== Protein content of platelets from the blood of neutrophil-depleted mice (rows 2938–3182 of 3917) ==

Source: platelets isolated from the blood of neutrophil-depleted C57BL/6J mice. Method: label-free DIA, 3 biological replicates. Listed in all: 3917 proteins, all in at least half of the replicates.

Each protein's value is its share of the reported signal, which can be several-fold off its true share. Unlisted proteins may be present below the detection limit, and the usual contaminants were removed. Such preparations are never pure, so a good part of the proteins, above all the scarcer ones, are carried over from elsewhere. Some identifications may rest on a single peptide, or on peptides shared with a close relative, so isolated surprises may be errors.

gene name	accession	protein name	amount (ppm)	usual location
Eef1e1	Q9D1M4	Eukaryotic translation elongation factor 1 epsilon-1	11	cytoplasm and nucleus
Nudcd1	Q6PIP5	NudC domain-containing protein 1	11	cytoplasm and nucleus
Icam2	P35330	Intercellular adhesion molecule 2	11	membrane and cell projection
Rab30	Q923S9	Ras-related protein Rab-30	11	membrane and Golgi
Dag1	Q62165	Dystroglycan 1	11	secreted and extracellular space
Fech	P22315	Ferrochelatase, mitochondrial	11	mitochondrion
Xaf1	Q5NBU8	XIAP-associated factor 1	11	cytoplasm and nucleus
Tsc1	Q9EP53	Hamartin	11	lysosome and cytoplasm
Epb42	P49222	Protein 4.2	11	cell membrane and cytoplasm
Crisp1	Q03401	Cysteine-rich secretory protein 1	11	cytoplasmic vesicle and secretory vesicle
Ciao1	Q99KN2	Probable cytosolic iron-sulfur protein assembly protein CIAO1	11	cytoplasm
Lrpprc	Q6PB66	Leucine-rich PPR motif-containing protein, mitochondrial	11	mitochondrion and nucleus
Nisch	Q80TM9	Nischarin	11	cell membrane and cytoplasm
Cd99l2	Q8BIF0	CD99 antigen-like protein 2	11	cell membrane and cell junction
Slc35a3	Q8R1T4	UDP-N-acetylglucosamine transporter	11	Golgi
Tnrc6b	Q8BKI2	Trinucleotide repeat-containing gene 6B protein	11	cytoplasm and p-body
Wipi1	Q8R3E3	WD repeat domain phosphoinositide-interacting protein 1	11	Golgi and endosome
Mrpl39	Q9JKF7	Large ribosomal subunit protein mL39	11	mitochondrion
Pigt	Q8BXQ2	GPI-anchor transamidase component PIGT	11	endoplasmic reticulum
Ikbkg	O88522	NF-kappa-B essential modulator	11	cytoplasm and nucleus
Erlin1	Q91X78	Erlin-1	11	endoplasmic reticulum
Rnf213	E9Q555	E3 ubiquitin-protein ligase RNF213	11	cytoplasm and cytosol
Sra1	Q80VJ2	Steroid receptor RNA activator 1	11	nucleus and cytoplasm
Vps37c	Q8R105	Vacuolar protein sorting-associated protein 37C	11	late endosome membrane
Rps15	P62843	Small ribosomal subunit protein uS19	11	cytoplasm
Snx29	Q9D3S3	Sorting nexin-29	11	
Flot2	Q60634	Flotillin-2	11	cell membrane and membrane
Evi2b	Q8VD58	Protein EVI2B	11	membrane
Pstpip1	P97814	Proline-serine-threonine phosphatase-interacting protein 1	11	cytoplasm and perinuclear region
Mup3	P04939	Major urinary protein 3	11	secreted
Efhd2	Q9D8Y0	EF-hand domain-containing protein D2	11	membrane raft
Ppm1f	Q8CGA0	Protein phosphatase 1F	11	
Iah1	Q9DB29	Isoamyl acetate-hydrolyzing esterase 1 homolog	11	
Ddi2	A2ADY9	Protein DDI1 homolog 2	11	cytoplasm and cytosol
Tsnax	Q9QZE7	Translin-associated protein X	11	cytoplasm and perinuclear region
Appl2	Q8K3G9	DCC-interacting protein 13-beta	11	early endosome membrane and nucleus
Tut7	Q5BLK4	Terminal uridylyltransferase 7	11	cytoplasm
Pik3cg	Q9JHG7	Phosphatidylinositol 4,5-bisphosphate 3-kinase catalytic subunit gamma isoform	11	cytoplasm and cell membrane
Pcyox1	Q9CQF9	Prenylcysteine oxidase 1	11	lysosome
Cars2	Q8BYM8	Probable cysteine--tRNA ligase, mitochondrial	11	mitochondrion
Ndufv3	Q8BK30	NADH dehydrogenase [ubiquinone] flavoprotein 3, mitochondrial	11	mitochondrion
Rpl8	P62918	Large ribosomal subunit protein uL2	11	cytoplasm
Pik3c3	Q6PF93	Phosphatidylinositol 3-kinase catalytic subunit type 3	10	midbody and late endosome
Hip1r	Q9JKY5	Huntingtin-interacting protein 1-related protein	10	cytoplasm and perinuclear region
H2-Ab1	P01921	H-2 class II histocompatibility antigen, A-D beta chain	10	membrane
Ctsa	P16675	Lysosomal protective protein	10	lysosome
S100a11	P50543	Protein S100-A11	10	cytoplasm and nucleus
Pdk2	Q9JK42	[Pyruvate dehydrogenase (acetyl-transferring)] kinase isozyme 2, mitochondrial	10	mitochondrion
Wdr7	Q920I9	WD repeat-containing protein 7	10	
Me1	P06801	NADP-dependent malic enzyme	10	cytoplasm
Lrrc8d	Q8BGR2	Volume-regulated anion channel subunit LRRC8D	10	cell membrane and endoplasmic reticulum
Chst11	Q9JME2	Carbohydrate sulfotransferase 11	10	Golgi
Vps50	Q8CI71	Syndetin	10	recycling endosome and membrane
Scarb1	Q61009	Scavenger receptor class B member 1	10	cell membrane and membrane
Comtd1	Q8BIG7	Catechol O-methyltransferase domain-containing protein 1	10	membrane
Sh2b3	O09039	SH2B adapter protein 3	10	
Tulp3	O88413	Tubby-related protein 3	10	nucleus and cell membrane
Ppa2	Q91VM9	Inorganic pyrophosphatase 2, mitochondrial	10	mitochondrion
Pip4k2c	Q91XU3	Phosphatidylinositol 5-phosphate 4-kinase type-2 gamma	10	endoplasmic reticulum and cytoplasm
Peak1	Q69Z38	Inactive tyrosine-protein kinase PEAK1	10	cytoplasm and cytoskeleton
Usp7	Q6A4J8	Ubiquitin carboxyl-terminal hydrolase 7	10	nucleus and cytoplasm
Dcp1a	Q91YD3	mRNA-decapping enzyme 1A	10	cytoplasm and p-body
Gsk3a	Q2NL51	Glycogen synthase kinase-3 alpha	10	
F12	Q80YC5	Coagulation factor XII	9.9	secreted
Serpind1	P49182	Heparin cofactor 2	9.9	
Tagln	P37804	Transgelin	9.9	cytoplasm
Pdzd8	B9EJ80	PDZ domain-containing protein 8	9.9	endoplasmic reticulum
Siglec1	Q62230	Sialoadhesin	9.8	cell membrane and secreted
Rcn3	Q8BH97	Reticulocalbin-3	9.8	endoplasmic reticulum
Mocs3	A2BDX3	Adenylyltransferase and sulfurtransferase MOCS3	9.8	cytoplasm and cytosol
Rabep1	O35551	Rab GTPase-binding effector protein 1	9.8	cytoplasm and early endosome
Sdf4	Q61112	45 kDa calcium-binding protein	9.7	Golgi
Ybx1	P62960	Y-box-binding protein 1	9.7	cytoplasm and nucleus
Cdk16	Q04735	Cyclin-dependent kinase 16	9.7	cytoplasm and cytoplasmic vesicle
Washc4	Q3UMB9	WASH complex subunit 4	9.7	early endosome
Ctsb	P10605	Cathepsin B	9.7	lysosome and melanosome
Ptges2	Q8BWM0	Prostaglandin E synthase 2	9.7	Golgi and nucleus
Atp1a4	Q9WV27	Sodium/potassium-transporting ATPase subunit alpha-4	9.7	cell membrane
Ptma	P26350	Prothymosin alpha	9.7	nucleus
Stx5	Q8K1E0	Syntaxin-5	9.7	endoplasmic reticulum and Golgi
Golga7	Q91W53	Golgin subfamily A member 7	9.7	Golgi
Sec23b	Q9D662	Protein transport protein Sec23B	9.7	cytoplasmic vesicle and copii-coated vesicle membrane
Iqsec1	Q8R0S2	IQ motif and SEC7 domain-containing protein 1	9.7	cytoplasm and nucleus
Stap1	Q9JM90	Signal-transducing adaptor protein 1	9.6	nucleus and cytoplasm
Epb41l2	O70318	Band 4.1-like protein 2	9.6	cytoplasm and cytoskeleton
Epdr1	Q99M71	Mammalian ependymin-related protein 1	9.6	lysosome and secreted
Casp7	P97864	Caspase-7	9.5	cytoplasm and cytosol
Gdpgp1	Q3TLS3	GDP-D-glucose phosphorylase 1	9.5	cytoplasm
Ap4b1	Q9WV76	AP-4 complex subunit beta-1	9.5	Golgi
Nudt12	Q9DCN1	NAD-capped RNA hydrolase NUDT12	9.5	cytoplasm and peroxisome
Slc35e1	Q8CD26	Solute carrier family 35 member E1	9.5	membrane
Egfr	Q01279	Epidermal growth factor receptor	9.5	cell membrane and endoplasmic reticulum
Tbc1d8b	A3KGB4	TBC1 domain family member 8B	9.4	cytoplasm and cytosol
Osbpl11	Q8CI95	Oxysterol-binding protein-related protein 11	9.4	late endosome membrane and Golgi
Snx25	Q3ZT31	Sorting nexin-25	9.4	endosome membrane
Kiaa2013	Q91X21	Uncharacterized protein KIAA2013	9.4	membrane
Plekho1	Q9JIY0	Pleckstrin homology domain-containing family O member 1	9.4	cell membrane and nucleus
Mcts1	Q9DB27	Malignant T-cell-amplified sequence 1	9.3	cytoplasm
Nenf	Q9CQ45	Neudesin	9.3	secreted and extracellular space
Glipr2	Q9CYL5	Golgi-associated plant pathogenesis-related protein 1	9.3	Golgi
Mrps9	Q9D7N3	Small ribosomal subunit protein uS9m	9.3	mitochondrion
Parg	O88622	Poly(ADP-ribose) glycohydrolase	9.3	nucleus
Ccndbp1	Q3TVC7	Cyclin-D1-binding protein 1	9.3	cytoplasm and nucleus
Plod1	Q9R0E2	Procollagen-lysine,2-oxoglutarate 5-dioxygenase 1	9.2	rough endoplasmic reticulum membrane
Usp10	P52479	Ubiquitin carboxyl-terminal hydrolase 10	9.2	cytoplasm and nucleus
Atp11c	Q9QZW0	Phospholipid-transporting ATPase 11C	9.2	cell membrane and endoplasmic reticulum
Ppp1r21	Q3TDD9	Protein phosphatase 1 regulatory subunit 21	9.1	early endosome
Psme4	Q5SSW2	Proteasome activator complex subunit 4	9.1	cytoplasm and cytosol
Synj1	Q8CHC4	Synaptojanin-1	9.1	cytoplasm and perinuclear region
Dap3	Q9ER88	Small ribosomal subunit protein mS29	9.1	mitochondrion
Thumpd3	P97770	tRNA (guanine(6)-N(2))-methyltransferase THUMP3	9.1	cytoplasm
Gde1	Q9JL56	Glycerophosphodiester phosphodiesterase 1	9	cell membrane and cytoplasmic vesicle membrane
Gpaa1	Q9WTK3	GPI-anchor transamidase component GPAA1	9	endoplasmic reticulum
Zw10	O54692	Centromere/kinetochore protein zw10 homolog	9	cytoplasm and endoplasmic reticulum
Gsdme	Q9Z2D3	Gasdermin-E	9	cell membrane and cytoplasm
St3gal2	Q11204	CMP-N-acetylneuraminate-beta-galactosamide-alpha-2,3-sialyltransferase 2	9	Golgi and secreted
Wdr11	Q8K1X1	WD repeat-containing protein 11	9	cytoplasm and cytoskeleton
Cc2d1a	Q8K1A6	Coiled-coil and C2 domain-containing protein 1A	8.9	cytoplasm and nucleus
Basp1	Q91XV3	Brain acid soluble protein 1	8.9	cell membrane and cell projection
Dcn	P28654	Decorin	8.9	secreted and extracellular space
Ppp4c	P97470	Serine/threonine-protein phosphatase 4 catalytic subunit	8.9	cytoplasm and nucleus
Tex2	Q6ZPJ0	Testis-expressed protein 2	8.9	endoplasmic reticulum and nucleus
Igfals	P70389	Insulin-like growth factor-binding protein complex acid labile subunit	8.8	secreted and extracellular space
Ppp1r14b	Q62084	Protein phosphatase 1 regulatory subunit 14B	8.8	cytoplasm
Prmt3	Q922H1	Protein arginine N-methyltransferase 3	8.8	cytoplasm and cytosol
Aplp2	Q06335	Amyloid beta precursor like protein 2	8.8	cell membrane and nucleus
Rab35	Q6PHN9	Ras-related protein Rab-35	8.8	cell membrane and membrane
Epn1	Q80VP1	Epsin-1	8.8	cytoplasm and cell membrane
Rpl35a	O55142	Large ribosomal subunit protein eL33	8.8	cytoplasm
Tspan6	O70401	Tetraspanin-6	8.8	membrane
Reep6	Q9JM62	Receptor expression-enhancing protein 6	8.7	endoplasmic reticulum and cytoplasmic vesicle
Fam114a2	Q8VE88	Protein FAM114A2	8.7	
Dlg2	Q91XM9	Disks large homolog 2	8.7	cell membrane and postsynaptic density
Csgalnact1	Q8BJQ9	Chondroitin sulfate N-acetylgalactosaminyltransferase 1	8.7	Golgi
Igkv12-41	P01635	Immunoglobulin kappa chain variable 12-41	8.7	
Chmp6	P0C0A3	Charged multivesicular body protein 6	8.7	endomembrane system and endosome membrane
Bckdhb	Q6P3A8	2-oxoisovalerate dehydrogenase subunit beta, mitochondrial	8.7	mitochondrion
Pilrb2	Q2YFS1	Paired immunoglobulin-like type 2 receptor beta-2	8.7	membrane
Lamtor5	Q9D1L9	Ragulator complex protein LAMTOR5	8.7	lysosome and cytoplasm
Commd7	Q8BG94	COMM domain-containing protein 7	8.7	cytoplasmic vesicle
Htra1	Q9R118	Serine protease HTRA1	8.7	cell membrane and secreted
Hsdl2	Q2TPA8	Hydroxysteroid dehydrogenase-like protein 2	8.6	peroxisome and mitochondrion
Amy1	P00687	Alpha-amylase 1	8.6	secreted
Igfbp4	P47879	Insulin-like growth factor-binding protein 4	8.6	secreted
Zdhhc5	Q8VDZ4	Palmitoyltransferase ZDHHC5	8.6	cell membrane
Atp2b1	G5E829	Plasma membrane calcium-transporting ATPase 1	8.6	cell membrane and basolateral cell membrane
Wdr91	Q7TMQ7	WD repeat-containing protein 91	8.5	early endosome membrane and late endosome membrane
Trappc2	Q9CQP2	Trafficking protein particle complex subunit 2	8.5	cytoplasm and perinuclear region
Ggh	Q9Z0L8	Gamma-glutamyl hydrolase	8.5	secreted and extracellular space
Poglut3	G5E897	Protein O-glucosyltransferase 3	8.4	endoplasmic reticulum
Wars2	Q9CYK1	Tryptophan--tRNA ligase, mitochondrial	8.4	mitochondrion
Ptpn23	Q6PB44	Tyrosine-protein phosphatase non-receptor type 23	8.4	nucleus and cytoplasm
Acadsb	Q9DBL1	Short/branched chain specific acyl-CoA dehydrogenase, mitochondrial	8.4	mitochondrion
Poldip2	Q91VA6	Polymerase delta-interacting protein 2	8.4	mitochondrion and nucleus
Anxa6	P14824	Annexin A6	8.3	cytoplasm and melanosome
Angel2	Q8K1C0	Protein angel homolog 2	8.3	
Tgfbi	P82198	Transforming growth factor-beta-induced protein ig-h3	8.3	secreted and extracellular space
Gorasp1	Q91X51	Golgi reassembly-stacking protein 1	8.3	Golgi
Gng2	P63213	Guanine nucleotide-binding protein G(I)/G(S)/G(O) subunit gamma-2	8.3	cell membrane
Commd5	Q8R395	COMM domain-containing protein 5	8.3	nucleus and cytoplasm
Mup4	P11590	Major urinary protein 4	8.3	secreted
P01665	P01665	Ig kappa chain V-III region PC 7043	8.3	
Ipo4	Q8VI75	Importin-4	8.3	cytoplasm and nucleus
Pex14	Q9R0A0	Peroxisomal membrane protein PEX14	8.2	peroxisome
Heatr5a	Q5PRF0	HEAT repeat-containing protein 5A	8.2	
Cd81	P35762	CD81 antigen	8.2	cell membrane and basolateral cell membrane
Tmcc2	Q80W04	Transmembrane and coiled-coil domains protein 2	8.2	endoplasmic reticulum
Afap1l1	Q8BZI0	Actin filament-associated protein 1-like 1	8.2	cytoplasm and cell projection
Arhgap23	Q69ZH9	Rho GTPase-activating protein 23	8.2	
Gla	P51569	Alpha-galactosidase A	8.2	lysosome
Ciapin1	Q8WTY4	Anamorsin	8.2	cytoplasm and nucleus
Sqor	Q9R112	Sulfide:quinone oxidoreductase, mitochondrial	8.2	mitochondrion
Mrc1	Q61830	Macrophage mannose receptor 1	8.1	endosome membrane and cell membrane
Ttc7a	Q8BGB2	Tetratricopeptide repeat protein 7A	8.1	cytoplasm and cell membrane
Ascc1	Q9D8Z1	Activating signal cointegrator 1 complex subunit 1	8.1	nucleus
Traf7	Q922B6	E3 ubiquitin-protein ligase TRAF7	8.1	cytoplasmic vesicle and cytoplasm
Adam17	Q9Z0F8	Disintegrin and metalloproteinase domain-containing protein 17	8.1	cell membrane and secreted
Isca2	Q9DCB8	Iron-sulfur cluster assembly 2 homolog, mitochondrial	8.1	mitochondrion
Gigyf2	Q6Y7W8	GRB10-interacting GYF protein 2	8.1	
P01786	P01786	Ig heavy chain V region MOPC 47A	8.1	
Ei24	Q61070	Etoposide-induced protein 2.4	8	nucleus and cytoplasm
Dctn6	Q9WUB4	Dynactin subunit 6	8	cytoplasm and cytoskeleton
Ephx1	Q9D379	Epoxide hydrolase 1	8	microsome membrane and endoplasmic reticulum
Proz	Q9CQW3	Vitamin K-dependent protein Z	8	secreted
Mrps11	Q9DCA2	Small ribosomal subunit protein uS11m	8	mitochondrion
Dipk2a	Q3USZ8	Divergent protein kinase domain 2A	8	Golgi and cytoplasmic vesicle
Rpl10a	P53026	Large ribosomal subunit protein uL1	8	cytoplasm
Ighg1	P01868	Ig gamma-1 chain C region secreted form	7.9	secreted
Ensa	P60840	Alpha-endosulfine	7.9	cytoplasm
Slc12a2	P55012	Solute carrier family 12 member 2	7.9	basolateral cell membrane
Dnaja3	Q99M87	DnaJ homolog subfamily A member 3, mitochondrial	7.9	mitochondrion and cytoplasm
Fkbp8	O35465	Peptidyl-prolyl cis-trans isomerase FKBP8	7.9	mitochondrion
Comp	Q9R0G6	Cartilage oligomeric matrix protein	7.9	secreted and extracellular space
Prtn3	Q61096	Myeloblastin	7.9	lysosome and secreted
Serpinh1	P19324	Serpin H1	7.8	endoplasmic reticulum
Ppcdc	Q8BZB2	Phosphopantothenoylcysteine decarboxylase	7.8	
Mmp8	O70138	Neutrophil collagenase	7.8	cytoplasmic granule and secreted
Cpn1	Q9JJN5	Carboxypeptidase N catalytic chain	7.8	secreted and extracellular space
Gnpat	P98192	Dihydroxyacetone phosphate acyltransferase	7.7	peroxisome
S100a1	P56565	Protein S100-A1	7.7	cytoplasm and sarcoplasmic reticulum
Fkbp15	Q6P9Q6	FK506-binding protein 15	7.7	cytoplasm and cell projection
C2cd2l	Q80X80	Phospholipid transfer protein C2CD2L	7.7	endoplasmic reticulum and cell membrane
Abcb10	Q9JI39	ATP-binding cassette sub-family B member 10, mitochondrial	7.6	mitochondrion
Mrpl10	Q3TBW2	Large ribosomal subunit protein uL10m	7.6	mitochondrion
Man2a1	P27046	Alpha-mannosidase 2	7.6	Golgi
Pcbp3	P57722	Poly(rC)-binding protein 3	7.6	cytoplasm
Serinc3	Q9QZI9	Serine incorporator 3	7.6	cell membrane and Golgi
Jpt2	Q6PGH2	Jupiter microtubule associated homolog 2	7.6	cytoplasm and nucleus
Smc2	Q8CG48	Structural maintenance of chromosomes protein 2	7.6	nucleus and cytoplasm
Nup62	Q63850	Nuclear pore glycoprotein p62	7.6	nucleus and nuclear pore complex
Septin6	Q9R1T4	Septin-6	7.6	cytoplasm and cytoskeleton
C8a	Q8K182	Complement component C8 alpha chain	7.6	secreted and target cell membrane
Tor2a	P0C7W3	Prosalusin	7.5	secreted
Golga3	P55937	Golgin subfamily A member 3	7.5	cytoplasm and Golgi
Tmc6	Q7TN60	Transmembrane channel-like protein 6	7.5	endoplasmic reticulum
Prkce	P16054	Protein kinase C epsilon type	7.5	cytoplasm and cytoskeleton
Sdsl	Q8R238	Serine dehydratase-like	7.5	
C5ar1	P30993	C5a anaphylatoxin chemotactic receptor 1	7.5	cell membrane and cytoplasmic vesicle
Mms19	Q9D071	MMS19 nucleotide excision repair protein homolog	7.5	nucleus and cytoplasm
Vwa8	Q8CC88	von Willebrand factor A domain-containing protein 8	7.5	mitochondrion
Mical3	Q8CJ19	[F-actin]-monooxygenase MICAL3	7.5	cytoplasm and cell cortex
Def6	Q8C2K1	Differentially expressed in FDCP 6	7.5	cytoplasm and cell membrane
Scgb1a1	Q06318	Uteroglobin	7.4	secreted
Washc5	Q8C2E7	WASH complex subunit 5	7.4	cytoplasm and cytosol
Snx19	Q6P4T1	Sorting nexin-19	7.4	early endosome membrane and cytoplasmic vesicle membrane
Mcf2l	Q64096	Guanine nucleotide exchange factor DBS	7.4	cytoplasm and cell membrane
Colec11	Q3SXB8	Collectin-11	7.4	secreted
Ebp	P70245	3-beta-hydroxysteroid-Delta(8),Delta(7)-isomerase	7.3	endoplasmic reticulum and nucleus
Map3k6	Q9WTR2	Mitogen-activated protein kinase kinase kinase 6	7.3	
Arfgap1	Q9EPJ9	ADP-ribosylation factor GTPase-activating protein 1	7.3	cytoplasm and Golgi
Gspt2	Q149F3	Eukaryotic peptide chain release factor GTP-binding subunit ERF3B	7.3	cytoplasm
Gatm	Q9D964	Glycine amidinotransferase, mitochondrial	7.3	mitochondrion
Steap3	Q8CI59	Metalloreductase STEAP3	7.3	endosome membrane
Wdr48	Q8BH57	WD repeat-containing protein 48	7.2	nucleus and cytoplasm
Mpc2	Q9D023	Mitochondrial pyruvate carrier 2	7.2	mitochondrion
Agt	P11859	Angiotensinogen	7.2	secreted
Coq3	Q8BMS4	Ubiquinone biosynthesis O-methyltransferase, mitochondrial	7.2	mitochondrion
Uqcc4	Q6RUT7	Ubiquinol-cytochrome c reductase complex assembly factor 4	7.2	mitochondrion
Bcl10	Q9Z0H7	B-cell lymphoma/leukemia 10	7.2	cytoplasm and membrane raft
Pycr2	Q922Q4	Pyrroline-5-carboxylate reductase 2	7.2	cytoplasm and mitochondrion
Asns	Q61024	Asparagine synthetase [glutamine-hydrolyzing]	7.1	
Dcxr	Q91X52	L-xylulose reductase	7.1	membrane and apical cell membrane
Gnao1	P18872	Guanine nucleotide-binding protein G(o) subunit alpha	7.1	cell membrane and membrane
Fam91a1	Q3UVG3	Protein FAM91A1	7.1	Golgi and cytoplasmic vesicle
Uqcr11	Q9CPX8	Cytochrome b-c1 complex subunit 10	7.1	mitochondrion